## Mus musculus Fkbp10, Peptidyl-prolyl cis-trans isomerase FKBP10

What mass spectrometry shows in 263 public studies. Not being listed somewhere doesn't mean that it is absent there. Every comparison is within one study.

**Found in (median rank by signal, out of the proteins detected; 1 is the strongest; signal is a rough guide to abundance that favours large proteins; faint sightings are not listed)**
- calvarial osteoblasts: no. 74 of 4800 (1 study)
- podocytes: no. 96 of 7400 (1 study)
- tenocytes: no. 150 of 6200 (1 study)
- lung fibroblasts: no. 170 of 7100 (1 study)
- pericytes: no. 220 of 5000 (1 study)
- skin fibroblasts: no. 310 of 5400 (1 study)
- periodontal ligament: no. 100 of 500 (1 study)
- fibroblasts: no. 380 of 6400 (2 studies, 210 to 540)
- C2C12 cells: no. 380 of 6100 (2 studies, 180 to 580)
- cardiac outflow tract: no. 490 of 6200 (1 study)
- lymph node fibroblastic reticular cells: no. 320 of 2800 (1 study)
- cortical astrocytes: no. 390 of 3900 (2 studies, 150 to 620)
- NCU10K cells: no. 390 of 3600 (1 study)
- MEF cells: no. 470 of 5100 (1 study)
- embryonic fibroblasts: no. 490 of 5000 (25 studies, middle half 280 to 680)
- 3T3-L1 adipocytes: no. 400 of 3000 (1 study)
- E0771 cells: no. 570 of 6000 (1 study)
- Y1 cells: no. 440 of 3400 (1 study)
- cardiac endothelial cells: no. 350 of 2100 (1 study)
- C2C12 myoblasts: no. 320 of 1700 (1 study)
- primary myoblasts: no. 560 of 5000 (2 studies, 550 to 580)
- pulmonary artery smooth muscle cells: no. 380 of 2200 (1 study)
- C2C12 myotubes: no. 530 of 3700 (4 studies, 440 to 1600)
- CLU177 cells: no. 580 of 4100 (1 study)
- forepaw: no. 550 of 3500 (1 study)
- ML-1 cells: no. 790 of 7000 (1 study)
- humerus: no. 150 of 240 (1 study)
- posterior presomitic mesoderm: no. 960 of 7400 (1 study)
- NIH-3T3 cells: no. 770 of 4600 (8 studies, middle half 690 to 820)
- granulosa cells: no. 640 of 3200 (1 study)
- ovary: no. 950 of 6900 (2 studies, 770 to 1100)
- anterior presomitic mesoderm: no. 1000 of 7500 (1 study)
- mIMCD-3 cells: no. 860 of 5100 (2 studies, 480 to 1200)
- nucleus pulposus: no. 800 of 4300 (1 study)
- muscle stem cells: no. 950 of 5900 (2 studies, 420 to 1500)
- paw skin: no. 1100 of 6900 (2 studies, 610 to 1500)
- thoracic aorta: no. 1100 of 7900 (1 study)
- astrocytes: no. 1100 of 6800 (2 studies, 280 to 1800)
- NSC-34 cells: no. 1100 of 6300 (1 study)
- aortic arch: no. 650 of 1900 (2 studies, 300 to 990)
- back skin: no. 880 of 3600 (1 study)
- somites: no. 1300 of 7500 (1 study)
- tendon: no. 810 of 3000 (2 studies, 360 to 1300)
- LLC cells: no. 1100 of 5500 (1 study)
- MH22a cells: no. 1300 of 6300 (1 study)
- pancreatic epithelial cells: no. 1200 of 5400 (1 study)
- skin: no. 850 of 2600 (4 studies, 260 to 1200)
- bEnd.3 cells: no. 1200 of 5300 (2 studies, 950 to 1500)
- embryo head: no. 1500 of 7400 (1 study)
- blood plasma: no. 870 of 2400 (1 study)
- sciatic nerve: no. 1500 of 6400 (5 studies, 830 to 3100)
- Pfa1 embryonic fibroblasts: no. 1000 of 2800 (1 study)
- TtT/GF cells: no. 870 of 2000 (1 study)
- lung tumor: no. 1500 of 5500 (1 study)
- aortic root: no. 1000 of 2400 (1 study)
- cochlea: no. 750 of 1300 (1 study)
- testis: no. 2000 of 8400 (3 studies, 630 to 4800)
- muscle satellite cells: no. 1100 of 2700 (1 study)
- spermatogonia: no. 1900 of 7300 (1 study)
- superior mesenteric artery: no. 1100 of 2400 (1 study)
- CT26 cells: no. 1000 of 2100 (1 study)
- back skin dermis: no. 990 of 1900 (1 study)
- skeletal muscle: no. 1600 of 5200 (4 studies, 540 to 2400)
- pancreatic ductal adenocarcinoma xenograft (Homo sapiens with Mus musculus): no. 1200 of 2800 (1 study)
- ear dermis: no. 1000 of 2000 (1 study)
- aorta: no. 1500 of 4000 (4 studies, 1300 to 2300)
- tibialis anterior muscle: no. 1300 of 3000 (1 study)
- N9 microglia: no. 1900 of 6300 (1 study)
- cortical cultures: no. 1600 of 4200 (1 study)
- lens: no. 1400 of 3200 (1 study)
- diaphragm: no. 2000 of 6100 (1 study)
- colon: no. 2400 of 8200 (4 studies, 1100 to 3000)
- cortical cultures (Mus musculus with Human alphaherpesvirus 1): no. 1700 of 4100 (1 study)
- calvaria: no. 1900 of 4600 (1 study)
- RIL-175 cells: no. 1200 of 1900 (1 study)
- hippocampal neurons: no. 2500 of 7300 (2 studies, 1900 to 3100)
- heart left ventricle: no. 2100 of 5100 (2 studies)
- neuroblastoma tumor: no. 2800 of 8200 (2 studies, 2600 to 3100)
- head: no. 2400 of 5800 (1 study)
- lung tumor-derived cells: no. 1400 of 2000 (1 study)
- tail tendon: no. 1600 of 2300 (1 study)
- glomeruli: no. 3200 of 9700 (1 study)
- left atrium: no. 2400 of 5500 (1 study)
- KP-1 cells: no. 2000 of 3600 (1 study)
- visceral adipose tissue: no. 2600 of 6300 (2 studies, 2200 to 3100)
- right atrium: no. 2500 of 5500 (1 study)
- subcutaneous adipose tissue: no. 2600 of 6200 (2 studies, 2100 to 3100)
- lung: no. 2700 of 6600 (11 studies, middle half 1700 to 3600)
- subcutaneous white adipose tissue: no. 2600 of 6100 (3 studies, 2600 to 3100)
- neural progenitor cells: no. 2300 of 4600 (2 studies, 920 to 3700)
- cardiomyocytes: no. 2500 of 5500 (1 study)
- stomach: no. 3000 of 7700 (3 studies, 840 to 4300)
- lung adenocarcinoma cells: no. 2600 of 5500 (1 study)
- Neuro-2a cells: no. 2300 of 4400 (2 studies, 1300 to 3300)
- kidney: no. 3100 of 8100 (4 studies, 970 to 6800)
- dorsal root ganglion: no. 3100 of 7900 (3 studies, 2500 to 4300)
- alveolar type 2 cells: no. 2200 of 3700 (1 study)
- embryonic stem cells: no. 2500 of 5000 (15 studies, middle half 1700 to 3300)
- gastruloids: no. 2700 of 5500 (1 study)
- spermatocytes: no. 3100 of 7000 (1 study)
- B16-F10 cells: no. 3200 of 7400 (1 study)
- muscle-tendon junction: no. 2200 of 3400 (1 study)
- embryo: no. 2900 of 5700 (1 study)
- epididymal white adipose tissue: no. 3000 of 6200 (3 studies, 2200 to 3400)
- bone marrow-derived macrophages: no. 3200 of 7000 (2 studies, 2600 to 3900)
- glomerulus: no. 3000 of 6100 (3 studies, 2300 to 3600)
- Pfa1 cells: no. 2500 of 4100 (1 study)
- mammary xenograft tumor (Homo sapiens with Mus musculus): no. 3600 of 8100 (1 study)
- gonadal adipose tissue: no. 3200 of 6400 (1 study)
- mesangial cells: no. 2400 of 3500 (1 study)
- bone marrow: no. 3500 of 7600 (2 studies, 3500 to 3600)
- KPK cells: no. 2500 of 3700 (1 study)
- left ventricle: no. 2900 of 4900 (2 studies, 2500 to 3200)
- retinal progenitor cells: no. 2800 of 4700 (1 study)
- circle of Willis: no. 2600 of 4000 (1 study)
- neocortex: no. 3000 of 5100 (1 study)
- retina: no. 3400 of 6800 (2 studies)
- fetal liver HSPCs: no. 2600 of 3800 (1 study)
- cultured microglia: no. 3600 of 7000 (1 study)
- right ventricle: no. 3000 of 4900 (3 studies, 2600 to 3100)
- brown adipose tissue: no. 3300 of 6000 (3 studies, 2900 to 3700)
- adipose tissue: no. 3400 of 6500 (1 study)
- gonadal white adipocytes: no. 3800 of 7600 (1 study)
- heart: no. 3200 of 5500 (9 studies, middle half 2400 to 3600)
- distal colon: no. 3600 of 6000 (1 study)
- brain endothelial cells: no. 4000 of 7200 (1 study)
- iKras PDAC cells: no. 3400 of 5100 (1 study)
- large intestine: no. 4100 of 7300 (1 study)
- cortical neurons: no. 4000 of 6900 (1 study)
- spleen: no. 4400 of 8200 (6 studies, 2000 to 5600)
- ileum: no. 3800 of 6100 (1 study)
- forearm bone: no. 3900 of 6400 (1 study)
- small intestine: no. 4300 of 6900 (1 study)
- proximal colon: no. 4100 of 5900 (1 study)
- cerebellum: no. 4300 of 6500 (2 studies, 4000 to 4600)
- kidney glomerulus: no. 5100 of 8800 (1 study)
- forebrain: no. 4800 of 7600 (1 study)
- pancreas: no. 5300 of 7900 (1 study)

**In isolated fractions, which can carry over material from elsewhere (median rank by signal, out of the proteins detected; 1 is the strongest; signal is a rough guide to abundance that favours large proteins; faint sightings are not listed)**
- embryonic fibroblasts, membranes: no. 65 of 3700 (1 study)
- embryonic fibroblasts, culture medium: no. 50 of 2200 (2 studies, 48 to 53)
- C2C12 cells, cytoplasm: no. 95 of 6900 (1 study)
- hepatic stellate cells, membranes: no. 74 of 3900 (1 study)
- hepatic stellate cells, cytosol: no. 100 of 3100 (1 study)
- embryonic fibroblasts, cell surface: no. 53 of 570 (1 study)
- Engelbreth-Holm-Swarm sarcoma, extracellular matrix: no. 100 of 1600 (1 study)
- small intestinal epithelial cells, membranes: no. 240 of 6400 (1 study)
- dental epithelium, nucleus: no. 140 of 2000 (1 study)
- Matrigel, extracellular matrix: no. 71 of 460 (1 study)
- dermal fibroblasts, culture medium: no. 120 of 1100 (2 studies, 92 to 150)
- fibroblasts, culture medium: no. 180 of 1900 (2 studies, 120 to 240)
- primary myoblasts, cytoplasm: no. 300 of 3800 (1 study)
- 9091 pancreatic cancer cells, culture medium: no. 330 of 2700 (1 study)
- mesothelial cells, membranes: no. 510 of 6000 (1 study)
- tail tendon, soluble fraction: no. 370 of 2600 (1 study)
- small intestinal epithelial cells, cytosol: no. 510 of 4900 (1 study)
- embryonic fibroblasts, cytoplasm: no. 530 of 2000 (1 study)
- astrocytes, culture medium: no. 700 of 3400 (1 study)
- C2C12 cells, nucleus: no. 990 of 5800 (1 study)
- E0771 LM2 cells, plasma membrane: no. 820 of 3300 (1 study)
- bone marrow, membranes: no. 1800 of 8900 (1 study)

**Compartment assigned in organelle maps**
- endoplasmic reticulum and golgi apparatus: E14TG2a cells
- endoplasmic reticulum: cortical neurons

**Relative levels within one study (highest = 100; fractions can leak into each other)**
- cultured microglia 100, microglia 7
- subcutaneous white adipose tissue 100, gonadal adipose tissue 74, bone marrow 64, large intestine 53, down to brain 20
- paw skin 100, sciatic nerve 36, dorsal root ganglion 21

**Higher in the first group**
- low-quality vs standard-quality feeder layer, medium at 16 h [conditioned medium of lethally irradiated mouse 3T3-J2 fibroblast feeder cells]: 2.2x (n=3)
- Lactobacillus reuteri lysate vs untreated, day 8 of differentiation [3T3-L1 adipocytes differentiated in culture]: 1.5x (n=4)
- high-fat diet vs normal chow diet [aorta arch of adult male Ldlr-/- mice]: 1.7x (n=5)
- angiotensin II infusion vs saline [aorta segments of adult male Ldlr-/- mice]: 3.7x (n=48)
- high-fat diet vs regular chow diet, 6 months [aorta of Ldlr-deficient mice]: 7.2x (n=4)
- smooth muscle Srf knockout vs Cre-negative control [whole aorta of Srf-floxed mice treated with tamoxifen]: 1.6x (n=6)
- Compound 27 Elovl1 inhibitor (5 days) vs vehicle [cytoplasmic fraction of bone marrow cells from INR leukemic mice co-cultured with bone marrow endothelial cells]: 1.7x (n=3)
- Compound 27 Elovl1 inhibitor (7 days) vs vehicle [membrane fraction of bone marrow cells from INR leukemic mice co-cultured with bone marrow endothelial cells]: 3.4x (n=3)
- high-fat diet vs normal chow diet [interscapular brown adipose tissue of mice]: 1.4x (n=4)
- AICAR (0.5 mM, 6 h) vs untreated [conditioned serum-free medium of differentiated C2C12 myotubes]: 2.3x (n=5)
- insulin (10 nM, 6 h) vs untreated [conditioned serum-free medium of differentiated C2C12 myotubes]: 1.6x (n=5)
- miR-199a-3p mimic vs control mimic [conditioned medium of cultured primary mouse cardiac non-myocytes]: 5x (n=8)
- neonatal vs normal-hearing adult [cochleae of male BALB/c mice vs cochleae of adult male BALB/c mice]: 5.5x (n=3)
- DSS colitis day 10 vs healthy [decellularized extracellular matrix of colon from mice]: 2.8x (n=5)
- treated vs untreated [distal colon of mice]: 2.2x (n=8)
- CYLD-deficient vs wild-type, day 3 of reprogramming [mouse embryonic fibroblasts and early iPSC colonies during reprogramming with Yamanaka factors]: 1.9x (n=3)
- 48 h of epiblast-like cell induction vs untreated [mouse embryonic stem cells (E14TG2a) differentiated towards epiblast-like cells]: 19x (n=4)
- 72 h of epiblast-like cell induction vs untreated [mouse embryonic stem cells (E14TG2a) differentiated towards epiblast-like cells]: 150x (n=4)
- serum/LIF steady state vs 2iL ground state [mouse E14Tg2a embryonic stem cells]: quantified only in SL steady state (n=3)
- epiblast-like stem cells (72 h) vs 2iL ground state [mouse E14Tg2a embryonic stem cells]: quantified only in EpiLSC (n=3)
- 2iL to serum/LIF for 3 days vs 2iL [mouse E14Tg2a embryonic stem cells]: quantified only in SL day 3 (n=3)
- 2iL to serum/LIF for 7 days vs 2iL [mouse E14Tg2a embryonic stem cells]: quantified only in SL day 7 (n=3)
- 8 weeks high-fat diet vs 8 weeks regular chow [epididymal visceral white adipose tissue of mice]: 9x (n=5)
- 4 weeks high-fat diet then 4 weeks chow vs 8 weeks regular chow [epididymal visceral white adipose tissue of mice]: 9.6x (n=5)
- Elp3 knockout vs control, both DMSO [mouse EPP2 pancreatic cancer cells with doxycycline-induced Cas9]: 1.5x (n=5)
- 96 h vs 0 h [mouse embryonic stem cell-derived gastruloids]: 1.7x (n=3)
- cardiac-specific Cox10 knockout vs wild type [heart of young mice]: 1.4x (n=5)
- AAV wild-type Rbm20 vs PBS, in wild-type mice [hearts of mice]: 1.6x (n=4)
- unilateral ureteral obstruction vs sham operation [kidney of adult mice]: quantified only in UUO (n=5)
- liver-specific Uox knockout vs control [kidney of mice with hepatocyte-specific Uox deletion and control mice]: 1.7x (n=6)
- high-fat diet, L-NAME and chronic hypoxia vs standard chow diet [left ventricle of adult mice]: 1.7x (n=5)
- CDAHFD vs regular chow [liver of mice]: 1.8x (n=6)
- CCl4 vs olive oil control [liver of male C57BL/6 mice]: 3.7x (n=3)
- hepatocyte-specific Atg7 knockout vs control [cytoplasmic fraction of livers from 3-month-old C57BL/6 mice]: 3.3x
- HCC recurrence vs no recurrence [distant normal liver tissue of mice with hepatocellular carcinoma]: 2.6x (n=7)
- high-fat diet vs normal chow diet [liver of mice]: 2x (n=8)
- Nedd4-2 conditional knockout vs control, both on vehicle food [lungs of adult mice with doxycycline-inducible Nedd4-2 deletion in lung epithelial cells and littermate controls]: 1.6x (n=8)
- bleomycin-induced fibrosis at day 28 vs healthy day 0 [lung tissue of mice]: 2.4x (n=4)
- bleomycin vs saline, in Vcan heterozygous mice [lung tissue of mice]: 5x (n=3)
- bleomycin (21 days) vs PBS, in wild type [lung of adult C57BL/6J mice]: 2.1x (n=3)
- 32 °C vs 37 °C, both in 350 mOsm/l medium [quiescent primary lung fibroblasts from mice, grown to confluence in culture]: 1.3x (n=2)
- brigatinib vs DMSO [mouse lung tumor-derived cells expressing Eml4-Alk variant 1]: 4.1x (n=4)
- lorlatinib vs DMSO [mouse lung tumor-derived cells expressing Eml4-Alk variant 1]: 5.2x (n=4)
- valinomycin with oleic acid vs valinomycin alone [mouse NIH-3T3 fibroblasts]: 2.8x (n=3)
- cycloheximide vs control [mouse NIH/3T3 fibroblasts]: 1.7x (n=4)
- ERK inhibitor (24 h) vs DMSO [primary myoblasts isolated from mouse gastrocnemius muscle and expanded in culture]: 1.5x (n=3)
- treated vs untreated [proximal colon of mice]: 3.7x (n=8)
- Pkp2 conditional knockout vs control [right ventricle of mice]: 1.8x (n=5)
- high-fat diet, L-NAME and chronic hypoxia vs standard chow diet [right ventricle of adult mice]: 1.9x (n=4)
- round spermatids vs late diplotene spermatocytes [sorted male germ cells from mouse testis]: 3.9x (n=3)
- spared nerve injury vs sham surgery, 14 days after [sciatic nerve of 4-week-old male mice]: 1.8x (n=6)
- smooth muscle-specific LRP1 knockout vs wild type [superior mesenteric artery of 14-week-old mice]: 2.4x (n=4)
- Mov10l1 conditional knockout vs littermate control [testes of adult mice]: 4.7x (n=5)

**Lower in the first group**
- trametinib plus nintedanib (3 days) vs untreated [secreted proteins in concentrated culture supernatant of mouse 9091 pancreatic cancer cells]: 4.5x (n=3)
- trametinib plus nintedanib (7 days) vs untreated [secreted proteins in concentrated culture supernatant of mouse 9091 pancreatic cancer cells]: 3.2x (n=3)
- 4 weeks vs 1 week of age [brain of C57BL/6J mice]: 2.4x (n=9)
- sorafenib vs DMSO [C2C12 mouse myotubes]: 1.5x (n=3)
- Clpp knockout plus Lonp1 knockdown vs control [immortalized mouse embryonic fibroblasts]: 1.7x (n=3)
- 2i + LIF medium vs serum + LIF medium [46C mouse embryonic stem cells]: 3.9x (n=2)
- mTOR inhibitor (48 h) vs untreated [mouse E14 embryonic stem cells]: 1.8x (n=3)
- 120 h vs 0 h [mouse embryonic stem cell-derived gastruloids]: 1.6x (n=3)
- 4 weeks vs 1 week of age [kidney of C57BL/6J mice]: 8x (n=10)
- NPLC0393 vs no NPLC0393, both with CCl4 [liver of male C57BL/6 mice]: 2.3x (n=3)
- 4 weeks vs 1 week of age [liver of C57BL/6J mice]: 4.3x (n=10)
- Adh5 knockout vs wild type, both bleomycin-treated [lung of adult C57BL/6J mice]: 1.3x (n=3)
- 450 mOsm/l medium vs 350 mOsm/l control, both at 37 °C [quiescent primary lung fibroblasts from mice, grown to confluence in culture]: 1.4x (n=2)
- valinomycin vs vehicle [mouse NIH-3T3 fibroblasts]: 5x (n=3)
- day 3 vs day 1 after plating, Erk1 R84S [NIH3T3 mouse fibroblast stable clones expressing human Erk1]: 1.7x (n=3)
- 14-week-old vs 4-week-old females [paw skin (dermis and epidermis) of C57BL/6J mice]: 4.7x (n=4)
- 24 h 2D culture of primary hepatocytes vs whole liver [primary hepatocytes isolated from liver of adult male C57BL/6NTac mice and 2D-cultured vs liver of adult male C57BL/6NTac mice]: quantified only in Liver (n=8)
- 14-week-old vs 4-week-old females [sciatic nerve of C57BL/6J mice]: 3.3x (n=3)
- old vs young [back skin of mice]: 2.2x (n=4)
- early diplotene vs late pachytene spermatocytes [sorted male germ cells from mouse testis]: 5.7x (n=3)
- 4 weeks vs 1 week of age [spleen of C57BL/6J mice]: 2.3x (n=10)

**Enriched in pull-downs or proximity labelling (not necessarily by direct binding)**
- ATG7(2) pull-down vs empty vector pull-down [anti-FLAG pull-downs from Atg7 knockout mouse embryonic fibroblasts]: 2.4x (n=3)
- TurboID pull-down vs general negative control [TurboID streptavidin pull-downs from mouse embryonic fibroblast cells]: 3.4x (n=5)

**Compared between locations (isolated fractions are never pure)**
- brain capillary fraction vs whole brain lysate [Mus musculus]: 7.4x higher (n=4)
- cTECs vs mTECs [Mus musculus]: 1.4x lower (n=3)
- dorsal spinal cord vs dorsal root ganglia [Mus musculus]: quantified only in DRG (n=6)
- lung vs liver, ZT7 [Mus musculus nuclear extract]: quantified only in Lung ZT7 (n=3)
- mesangial cells vs endothelial cells [Mus musculus]: 1.9x higher (n=5)
- tendon vs central muscle [soleus muscle of mice, dissected into parts]: 8.6x higher (n=4)
- tendon vs muscle-tendon junction [soleus muscle of mice, dissected into parts]: 3.3x higher (n=4)